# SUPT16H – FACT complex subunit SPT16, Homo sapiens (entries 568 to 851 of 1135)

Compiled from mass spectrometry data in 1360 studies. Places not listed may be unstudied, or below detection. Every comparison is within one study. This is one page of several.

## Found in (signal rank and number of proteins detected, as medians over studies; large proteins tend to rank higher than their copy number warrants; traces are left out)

* ascending colon	#810 of 2300 (1 study)
* trophoblast stem cells	#1200 of 5200 (2 studies, 680 to 1800)
* breast	#1300 of 5900 (3 studies, 590 to 2900)
* skeletal muscle organoids	#520 of 920 (1 study)
* lung tumor	#1200 of 4700 (5 studies, 760 to 2400)
* iPSC-derived dopaminergic neurons	#1700 of 8800 (1 study)
* circulating osteoprogenitor cells	#940 of 2900 (1 study)
* H1944 cells	#910 of 2700 (1 study)
* skin fibroblasts	#1100 of 4100 (9 studies, middle half 890 to 1700)
* retina	#1100 of 4100 (2 studies, 820 to 1400)
* cardiac endothelial cells	#1600 of 8400 (1 study)
* colorectal tumor	#1100 of 4000 (5 studies, 630 to 2000)
* endometrium	#1100 of 4000 (1 study)
* differentiated neurons	#1000 of 3200 (1 study)
* endometrial organoids	#590 of 1100 (1 study)
* jejunal enteroids	#1500 of 6700 (1 study)
* KM12SM cells	#1500 of 6700 (1 study)
* skin	#1100 of 3400 (10 studies, middle half 890 to 1500)
* Huh7 cells (Homo sapiens with Zika virus)	#780 of 1800 (1 study)
* kidney tubulointerstitium	#1500 of 6800 (1 study)
* liver endothelial cells	#1700 of 8400 (1 study)
* meibomian gland carcinoma cells	#1100 of 3800 (1 study)
* WI-38 cells	#930 of 2500 (1 study)
* B cells	#1000 of 2900 (3 studies, 230 to 1500)
* HCC1937 cells	#1200 of 4100 (1 study)
* HSMM-C3 cells	#1200 of 4100 (1 study)
* VCaP cells	#1500 of 6300 (2 studies, 490 to 2500)
* hTERT-BJ-5ta fibroblasts	#920 of 2300 (1 study)
* keratinocytes	#1200 of 4200 (5 studies, 400 to 2200)
* breast tumor	#1200 of 4100 (7 studies, 720 to 2100)
* epithelial cells	#1000 of 2900 (1 study)
* IMR-90 cells	#1700 of 7500 (1 study)
* monocytes (Homo sapiens with Zika virus)	#1000 of 2800 (1 study)
* iPSC-derived macrophages	#1400 of 5300 (3 studies, 1100 to 1800)
* MO3.13 cells	#810 of 1700 (4 studies, 500 to 1500)
* CD8+ T cells	#950 of 2400 (4 studies, 560 to 1100)
* aortic endothelial cells	#1500 of 6100 (2 studies, 1200 to 1900)
* HFF-1 cells	#1300 of 4700 (4 studies, 570 to 1400)
* foreskin fibroblasts	#1100 of 3000 (3 studies, 650 to 1600)
* oral squamous cell carcinoma	#1300 of 4600 (1 study)
* dentate gyrus	#1400 of 4900 (1 study)
* K029A cells	#1600 of 6600 (1 study)
* NCH82 cells	#1000 of 2600 (1 study)
* ileum	#1200 of 3500 (1 study)
* cardiac microtissue	#1200 of 3300 (1 study)
* embryo	#700 of 1200 (1 study)
* bronchial epithelial cells	#1200 of 3700 (3 studies, 950 to 3000)
* Tig120 fibroblasts	#1200 of 3500 (1 study)
* ovary	#1200 of 3600 (2 studies)
* pancreatic islets	#1600 of 5800 (2 studies, 800 to 2300)
* melanoma	#1800 of 7300 (3 studies, 440 to 2600)
* granulosa cells	#1400 of 4600 (3 studies, 1100 to 1800)
* olfactory neuroepithelial cells	#1100 of 2900 (1 study)
* hepatic stellate cells	#1700 of 6400 (1 study)
* stem cell-derived islets	#1400 of 4700 (1 study)
* exocrine pancreas	#1600 of 5800 (2 studies, 960 to 2200)
* mature monocyte-derived dendritic cells	#1300 of 3800 (1 study)
* organotypic epidermis	#1700 of 6700 (1 study)
* dermal lymphatic endothelial cells	#1400 of 4600 (1 study)
* mammary epithelial and breast cancer cell lines	#1400 of 4300 (1 study)
* internal thoracic artery endothelial cells	#1200 of 3000 (1 study)
* aortic smooth muscle cells	#1500 of 5300 (1 study)
* Huh7 cells (Homo sapiens with Poliovirus)	#900 of 1800 (1 study)
* esophagus	#1100 of 2800 (6 studies, 630 to 1600)
* proximal colon	#860 of 1600 (1 study)
* HFE145 cells	#1100 of 2400 (1 study)
* prefrontal cortex	#2100 of 8500 (1 study)
* blood outgrowth endothelial cells	#2000 of 8300 (1 study)
* monocytes	#1200 of 2900 (4 studies, 1200 to 1500)
* dermal fibroblasts	#1700 of 5700 (8 studies, middle half 1100 to 2100)
* distal colon	#890 of 1600 (1 study)
* exocrine pancreas parenchyma	#1700 of 5900 (1 study)
* pancreas	#1700 of 5400 (4 studies, 1300 to 2600)
* MDA-MB-415 cells	#1400 of 4000 (1 study)
* anterior lens capsule	#1700 of 5500 (1 study)
* 3D bone model	#1300 of 3300 (1 study)
* HFF-1 cells (Homo sapiens with Monkeypox virus)	#1300 of 3000 (1 study)
* Purkinje cells	#1300 of 3400 (1 study)
* LGG275 astrocytoma cells	#1700 of 5300 (1 study)
* RERF-LC-KJ cells	#1300 of 3300 (1 study)
* epidermis of skin equivalent	#1400 of 3700 (1 study)
* patient-derived tumoroids	#1900 of 6600 (1 study)
* monocyte-derived macrophages	#1800 of 5700 (7 studies, 280 to 2400)
* articular chondrocytes	#2000 of 7200 (1 study)
* skeletal muscle myotubes	#1400 of 3400 (2 studies, 990 to 1800)
* monocyte-derived mature dendritic cells	#1500 of 3900 (1 study)
* pancreatic stroma	#1800 of 5300 (1 study)
* LX-2 cells	#2100 of 7300 (2 studies, 530 to 3600)
* urinary bladder	#1600 of 4600 (1 study)
* thoracic aorta	#2000 of 6800 (1 study)
* colon mucosa	#1500 of 3700 (4 studies, 1300 to 1600)
* colon	#1600 of 4400 (5 studies, 1300 to 2600)
* cardiac organoids	#1800 of 5200 (2 studies, 1400 to 2200)
* monocyte-derived mature dendritic cells (Homo sapiens with Human alphaherpesvirus 2)	#1500 of 3900 (1 study)
* nasal epithelium ALI culture	#1600 of 4300 (1 study)
* adrenal gland	#2000 of 6900 (2 studies, 1700 to 2400)
* nasal epithelium ALI culture (Homo sapiens with Severe acute respiratory syndrome coronavirus 2)	#1600 of 4300 (1 study)
* bone marrow mesenchymal progenitor cells	#1500 of 3500 (1 study)
* MKN45 cells	#1200 of 2400 (1 study)
* synovial fibroblasts	#1900 of 6000 (1 study)
* SGBS preadipocytes	#1300 of 2600 (1 study)
* colorectal adenoma	#1800 of 5200 (2 studies, 1700 to 1800)
* ABC-1 cells	#1400 of 3300 (1 study)
* monocyte-derived mature dendritic cells (Homo sapiens with Human alphaherpesvirus 1)	#1600 of 3900 (1 study)
* thyroid gland	#1600 of 4100 (2 studies, 1400 to 1900)
* blood neutrophils	#1600 of 3800 (7 studies, 1100 to 2000)
* mature monocyte-derived dendritic cells (Homo sapiens with human herpesvirus 2)	#1600 of 3800 (1 study)
* MDA-MB-436 cells	#1000 of 1600 (1 study)
* gingival fibroblasts (Homo sapiens with Human alphaherpesvirus 1)	#1800 of 5200 (1 study)
* hepatic progenitor cells	#1500 of 3400 (1 study)
* esophageal epithelium	#1300 of 2500 (1 study)
* small airway	#1400 of 2600 (1 study)
* mature monocyte-derived dendritic cells (Homo sapiens with human herpesvirus 1)	#1600 of 3800 (1 study)
* coronary artery endothelial cells	#1700 of 3900 (4 studies, 1200 to 2000)
* paraganglioma	#1600 of 3500 (1 study)
* macrophages	#1600 of 3600 (2 studies, 1400 to 1800)
* bile duct	#1800 of 4600 (1 study)
* terminal ileum	#1100 of 1500 (1 study)
* honeycomb cyst airway	#1600 of 3500 (1 study)
* epidermal keratinocytes	#1600 of 3400 (2 studies, 1500 to 1700)
* limbal epithelial stem cells	#1700 of 4100 (1 study)
* cancer cell lines	#2300 of 6900 (2 studies, 360 to 4200)
* neutrophils	#1500 of 3100 (4 studies, 1200 to 2600)
* HFF cells infected with parasites (Toxoplasma gondii with Homo sapiens)	#1800 of 4000 (1 study)
* placenta	#1100 of 1600 (1 study)
* pheochromocytoma cells	#1700 of 3600 (1 study)
* bone marrow mesenchymal stromal cells	#2000 of 4800 (2 studies, 1900 to 2100)
* colon goblet cells	#2400 of 6800 (1 study)
* NUGC-4 cells	#1400 of 2300 (1 study)
* Huh-7 Lunet cells	#1500 of 2700 (1 study)
* skeletal muscle	#2100 of 5100 (1 study)
* intestinal organoid monolayers (Homo sapiens with microbial community)	#2400 of 6300 (1 study)
* white matter	#2500 of 6900 (1 study)
* KM12C cells	#2400 of 6800 (1 study)
* cerebellum	#1800 of 3700 (4 studies, 1600 to 2700)
* pelvis	#2200 of 5400 (1 study)
* olfactory mucosa	#1700 of 3300 (1 study)
* brain	#2300 of 5700 (2 studies, 2200 to 2400)
* vertebra	#2300 of 5700 (1 study)
* microglia	#2600 of 7200 (1 study)
* coronary artery smooth muscle cells	#1800 of 3600 (2 studies)
* head and neck squamous cell carcinoma tumor	#3000 of 9200 (1 study)
* lung microvascular endothelial cells	#2100 of 4600 (1 study)
* kidney cortex	#2400 of 6200 (1 study)
* HepaRG cells	#1500 of 2300 (2 studies, 1300 to 1600)
* kidney tubules	#2200 of 5000 (1 study)
* primary hepatocytes	#2300 of 5400 (2 studies, 2300 to 2400)
* glioblastoma tumor	#1800 of 3100 (1 study)
* brown adipocytes	#1700 of 3100 (1 study)
* cultured adipocytes	#2500 of 6000 (1 study)
* high-grade glioma	#1900 of 3500 (2 studies, 1200 to 2600)
* hepatocytes	#2300 of 5200 (2 studies, 1900 to 2700)
* kidney	#2100 of 4200 (4 studies, 1400 to 2500)
* cardiac fibroblasts	#1800 of 3200 (2 studies, 1200 to 2400)
* intracellular in epithelial cells (Pseudomonas aeruginosa with Homo sapiens)	#2100 of 4200 (1 study)
* liver	#2300 of 4800 (13 studies, middle half 2000 to 3000)
* dental pulp stem cells	#2200 of 4400 (1 study)
* skull	#2200 of 4200 (2 studies, 2100 to 2200)
* liver spheroids	#2600 of 5900 (1 study)
* pancreatic β-like cell spheroids	#1600 of 2400 (1 study)
* hippocampal graft (Homo sapiens with Mus musculus)	#3000 of 7600 (1 study)
* jejunal mucosa	#2800 of 6400 (1 study)
* SU-DIPGXIII cells	#1800 of 2600 (1 study)
* cerebral cortex	#2800 of 6200 (2 studies, 2500 to 3000)
* fibroblastic foci	#1800 of 2700 (1 study)
* germinal vesicle oocytes	#2700 of 6000 (1 study)
* myoblasts (Homo sapiens with Zika virus)	#2000 of 3300 (1 study)
* placental villi (Homo sapiens with Zika virus)	#2000 of 3200 (1 study)
* placental villi	#2100 of 3200 (1 study)
* myoblasts	#2100 of 3400 (1 study)
* vertebra bone marrow	#2700 of 5400 (1 study)
* iPSC-derived midbrain dopaminergic neurons	#3100 of 6800 (2 studies, 2100 to 4000)
* heart	#2300 of 3600 (2 studies, 1900 to 2700)
* jejunal enterocytes	#3000 of 6200 (1 study)
* glioblastoma primary cells	#2200 of 3200 (1 study)
* carotid atherosclerotic plaque	#2600 of 4400 (1 study)
* myocardium	#3000 of 6000 (1 study)
* bronchial epithelial cells (Homo sapiens with Severe acute respiratory syndrome coronavirus 2)	#2900 of 5400 (1 study)
* bone marrow stromal stem cells	#2400 of 3700 (1 study)
* stratum corneum	#2400 of 3500 (1 study)
* pelvis bone marrow	#3000 of 5500 (1 study)
* rectal cancer	#2600 of 4000 (1 study)
* bronchial epithelial cells (Homo sapiens with Severe acute respiratory syndrome-related coronavirus)	#3000 of 5400 (1 study)
* skin organoid epidermis	#3500 of 7100 (1 study)
* bronchoalveolar lavage fluid	#2900 of 4600 (1 study)
* heart left ventricle	#3200 of 5500 (1 study)
* skull bone marrow	#3000 of 4300 (1 study)
* entorhinal cortex	#3200 of 4800 (1 study)
* left ventricle	#3800 of 6700 (2 studies, 3400 to 4200)
* hippocampus	#3400 of 5300 (1 study)
* temporal cortex	#3600 of 5300 (1 study)
* mammary xenograft tumor (Homo sapiens with Mus musculus)	#4600 of 8100 (1 study)

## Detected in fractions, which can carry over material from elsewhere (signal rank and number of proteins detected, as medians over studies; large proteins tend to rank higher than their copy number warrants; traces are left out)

* 16HBE14o- cells, microvesicles	#29 of 3800 (1 study)
* KBM-7 cells, chromatin	#47 of 3200 (1 study)
* 16HBE14o- cells, microvesicles (Homo sapiens with Mycobacteroides abscessus)	#65 of 4500 (1 study)
* lung cancer cell lines, culture medium	#67 of 4100 (1 study)
* SupT1 cells, virions (Homo sapiens with Human immunodeficiency virus 1)	#21 of 370 (1 study)
* HEK293F cells, nucleus	#84 of 5100 (1 study)
* HEK293T cells, gel filtration complex fractions	#46 of 1500 (1 study)
* RPE1 cells, chromatin	#80 of 4600 (1 study)
* HAP1 cells, nucleus	#59 of 2400 (1 study)
* pancreatic cancer cell lines, culture medium	#78 of 4100 (1 study)
* Huh7 cells, cytoplasm	#94 of 5700 (1 study)
* SU-DHL-5 cells, chromatin	#76 of 3400 (1 study)
* NCI-H358 cells in decellularized lung scaffold, extracellular matrix extract (Homo sapiens with Rattus norvegicus)	#72 of 3000 (1 study)
* HCT116 cells, nucleoli	#42 of 970 (1 study)
* colorectal cancer cell lines, culture medium	#88 of 4100 (1 study)
* Huh7 cells, nucleus	#96 of 4200 (1 study)
* fibroblasts, nucleus	#120 of 6600 (1 study)
* HCT116 cells, nucleus	#86 of 3100 (4 studies, 36 to 210)
* U2OS cells, chromatin	#100 of 3600 (2 studies, 91 to 110)
* fibroblasts, nucleus (Homo sapiens with Murine respirovirus)	#140 of 6600 (1 study)
* HEK293T cells, microsomes	#160 of 6400 (1 study)
* H1299 cells, nuclear inclusions	#130 of 3300 (1 study)
* virions (Zaire ebolavirus with Homo sapiens)	#130 of 3300 (1 study)
* MDA-MB-231 cells, sheddome supernatant	#100 of 2100 (1 study)
* Jurkat cells, nucleus	#110 of 1900 (1 study)
* breast cancer bone metastatic cells, Dact1 condensates	#82 of 1100 (1 study)
* HEK293 cells, chromatin	#170 of 4500 (1 study)
* HEK293 cells, nucleus	#93 of 1200 (1 study)
* HL-60 cells, nucleus	#110 of 1600 (2 studies, 99 to 120)
* cancer-associated fibroblasts, culture medium	#180 of 4100 (1 study)
* naive pluripotent stem cells, chromatin	#230 of 5600 (1 study)
* MCF7 cells, membrane and organelle fraction	#130 of 1800 (1 study)
* HEK293 cells, cytosol	#180 of 3500 (1 study)
* NCI-H358 tumoroids, extracellular matrix extract	#160 of 2500 (1 study)
* HL-60 cells, SMA-resistant membranes	#120 of 1400 (1 study)
* MEG-01 cells, secretome	#160 of 2300 (1 study)
* pancreatic cancer cell lines, nucleus	#190 of 2800 (1 study)
* REH cells, nucleus	#140 of 1400 (1 study)
* HEK293T cells, polyG inclusions	#88 of 520 (1 study)
* MDA-MB-231 cells, culture medium	#210 of 2300 (2 studies, 200 to 210)
* HBEC34-KT cells, culture medium	#310 of 5000 (1 study)
* kidney organoids, extracellular matrix	#260 of 3500 (1 study)
* HNSCC cell lines, culture medium	#250 of 3000 (1 study)
* U2OS cells, mitochondria	#220 of 2100 (1 study)
* HEK293 cells, culture medium	#170 of 1300 (1 study)
* 3D bone model, culture medium	#240 of 2300 (1 study)
* SK-BR-3 cells, membranes	#240 of 2500 (1 study)
* Huh7 cells, culture medium	#190 of 1400 (1 study)
* kidney organoids, cellular fraction	#330 of 4100 (1 study)
* HCT116 cells, membranes	#290 of 3100 (2 studies, 240 to 330)
* glioblastoma cells, mitochondria-associated membranes	#450 of 7500 (1 study)
* coronary artery endothelial cells, nucleus	#180 of 1200 (1 study)
* fibroblasts, cytosol (Homo sapiens with Murine respirovirus)	#410 of 5900 (1 study)
* OMM2.5 cells, extracellular vesicles	#230 of 1600 (1 study)
* MCF-7 cells, extracellular vesicles	#270 of 2100 (3 studies, 270 to 520)
* U2OS cells, microtubule-enriched residue	#320 of 2800 (1 study)
* PC-3 cells, membranes	#410 of 4600 (1 study)
* fibroblasts, cytosol	#470 of 6100 (1 study)
* MDA-MB-468 cells, culture medium	#300 of 2400 (1 study)
* KM12L4a cells, culture medium	#330 of 2700 (1 study)
* LS1034 cells, culture medium	#470 of 5700 (1 study)
* C-33 A cells, cytoplasm	#310 of 2300 (1 study)
* 16HBE14o- cells, extracellular vesicles	#190 of 830 (1 study)
* HEK293 cells, nucleoplasm	#400 of 3700 (2 studies, 160 to 650)
* HEK293T cells, FUS droplets	#320 of 2400 (1 study)
* REH cells, cell surface	#320 of 2300 (1 study)
* U2OS cells, nucleus	#320 of 2300 (2 studies, 250 to 400)
* Jurkat cells, extracellular vesicles	#380 of 3100 (2 studies, 190 to 570)
* HPDE cells, culture medium	#310 of 2000 (1 study)
* HEK293 cells, Sarkosyl-soluble fraction	#420 of 3300 (1 study)
* IMR-90 cells, insoluble fraction	#620 of 7300 (1 study)
* HCT116 cells, mitochondria	#380 of 2700 (1 study)
* BEL-1 cells, cell surface	#360 of 2300 (1 study)
* SH-SY5Y cells, extracellular neuromelanin-like granules	#320 of 1900 (1 study)
* HEK293 cells, exported nanoparticle-condensate complexes	#380 of 2500 (1 study)
* glioblastoma cells, culture medium	#360 of 2300 (1 study)
* HEK293T cells, culture medium	#300 of 1600 (1 study)
* RKO cells, culture medium	#360 of 2200 (1 study)
* HCT116 cells, culture medium	#380 of 2400 (2 studies, 340 to 430)
* Huh7 cells, polysomes (Homo sapiens with Dengue virus)	#230 of 880 (1 study)
* KOPN-8 cells, cell surface	#370 of 2100 (1 study)
* BLaER1 cells, chromatin	#560 of 4800 (1 study)
* HCT116 cells, extracellular vesicles	#350 of 1800 (1 study)
* 1411H cells, culture medium	#260 of 990 (1 study)
* LoVo cells, extracellular vesicles	#360 of 2000 (1 study)
* RPMI 8226 cells, cell surface	#450 of 2900 (2 studies, 440 to 450)
* PNT2 cells, membranes	#460 of 3000 (1 study)
* foreskin fibroblasts, nucleus	#570 of 4500 (1 study)
* BV-173 cells, cell surface	#430 of 2500 (1 study)
* U937 cells, culture medium	#400 of 2100 (1 study)
* LAPC-4 cells, extracellular vesicles	#650 of 5600 (1 study)
* HEK293T cells, extracellular vesicles	#400 of 2100 (3 studies, 390 to 920)